== RPL8A (Large ribosomal subunit protein eL8A), Saccharomyces cerevisiae [P17076] ==

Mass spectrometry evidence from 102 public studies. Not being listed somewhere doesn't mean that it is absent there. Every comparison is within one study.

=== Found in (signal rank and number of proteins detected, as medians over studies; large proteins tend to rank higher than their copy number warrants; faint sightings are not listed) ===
meiotic cells  #51 of 2600 (1 study)
cultured cells  #250 of 2600 (89 studies, middle half 88 to 390)
yeast bread (Triticum aestivum with Saccharomyces cerevisiae)  #200 of 1400 (1 study)
colonies  #840 of 2500 (1 study)

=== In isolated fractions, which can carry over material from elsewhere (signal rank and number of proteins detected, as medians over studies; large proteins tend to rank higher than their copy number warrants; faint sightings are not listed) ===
cultured cells, ribosomes  #18 of 1900 (1 study)
cultured cells, nucleus  #52 of 3400 (1 study)
cultured cells, 78,000 g pellet  #110 of 2800 (1 study)
cultured cells, 24,000 g pellet  #140 of 3400 (1 study)
cultured cells, 12,000 g pellet  #220 of 3600 (1 study)
cultured cells, mitochondria  #210 of 3300 (2 studies, 120 to 300)
cultured cells, cytosol  #200 of 2600 (1 study)
cultured cells, polysome fraction F4  #130 of 810 (1 study)
cultured cells, 1,000 g pellet  #310 of 3900 (1 study)
cultured cells, polysome fraction F3  #140 of 840 (1 study)
cultured cells, heavy polysome fraction F5  #130 of 680 (1 study)
cultured cells, 6,000 g pellet  #320 of 4000 (1 study)
cultured cells, monosome fraction F1  #160 of 1000 (1 study)
cultured cells, polysome fraction F2 (disomes)  #170 of 920 (1 study)
cultured cells, size-exclusion fraction 6 (high molecular weight)  #150 of 580 (1 study)
cultured cells, size-exclusion fraction 5 (high molecular weight)  #150 of 610 (1 study)
cultured cells, 3,000 g pellet  #400 of 3900 (1 study)
cultured cells, crude membranes  #410 of 3500 (1 study)
cultured cells, soluble fraction  #380 of 2200 (2 studies, 240 to 520)
cultured cells, chromatin  #510 of 4000 (1 study)
cultured cells, vacuolar membrane  #440 of 2600 (1 study)
cultured cells, insoluble fraction  #510 of 3000 (2 studies, 490 to 520)

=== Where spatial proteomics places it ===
ribosome  yeast cells

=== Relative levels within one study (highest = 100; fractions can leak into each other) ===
fractions of cultured cells: crude membranes 100, whole 51, carbonate-washed membranes 30, ER membranes, Rtn1 immunoisolation 17
fractions of cultured cells: 100 kDa filter retentate 100, 30 kDa filter retentate 2, 50 kDa filter retentate 2
fractions of cultured cells: 78,000 g pellet 100, 24,000 g pellet 41, cytosol 32, 12,000 g pellet 20, down to 3,000 g pellet 14

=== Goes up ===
12 °C vs 30 °C [Saccharomyces cerevisiae bioethanol strain Ethanol Red grown in anaerobic glucose-limited chemostats]: 3.5x (n=3)
0.45 mM H2O2 (15 min) vs untreated, monosome fraction [sucrose gradient fractions of formaldehyde-crosslinked cytoplasmic extracts from Saccharomyces cerevisiae BY4741 cells]: 7.6x (n=4)
10 mM 3-AT (15 min) vs untreated, monosome fraction [sucrose gradient fractions of formaldehyde-crosslinked cytoplasmic extracts from Saccharomyces cerevisiae BY4741 cells]: 9.6x (n=4)
atg13 deletion vs wild type, both under nitrogen starvation [Saccharomyces cerevisiae W303-derived yeast cells]: 1.6x (n=3)

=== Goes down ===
psr1 psr2 double deletion vs wild type [Saccharomyces cerevisiae P1 strain colonies grown 4 days on GMA medium]: 1.6x (n=3)
tunicamycin (4 h) vs untreated [wild-type Saccharomyces cerevisiae cells grown in SCD medium]: 1.5x (n=4)
NatB catalytic subunit (naa20) knockout vs wild type, both in synthetic complete medium at 30 °C [BY4741 yeast cells]: 3x (n=4)
42 °C for 60 min vs 25 °C, wild type [Saccharomyces cerevisiae cells]: 2.1x (n=3)
42 °C for 60 min vs 25 °C, Hsf1-depleted Msn2/4-deleted cells [Saccharomyces cerevisiae cells]: 3.1x (n=3)
spe1 deletion vs wild type, both under 6 h nitrogen starvation [Saccharomyces cerevisiae BY4741 yeast cells]: 2x (n=4)
tif51A-3 eIF5A mutant vs wild-type, both at 25°C [Saccharomyces cerevisiae BY4741 cells grown in YPD]: 1.6x (n=3)
ethanol vs glucose as carbon source, wild type [Saccharomyces cerevisiae cells]: 1.7x (n=4)

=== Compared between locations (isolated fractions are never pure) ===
pellet vs supernatant fraction, unstressed [high-speed sedimentation fractions of cross-linked lysate of Saccharomyces cerevisiae cells expressing Myc-tagged Tpk3]: 11x lower (n=3)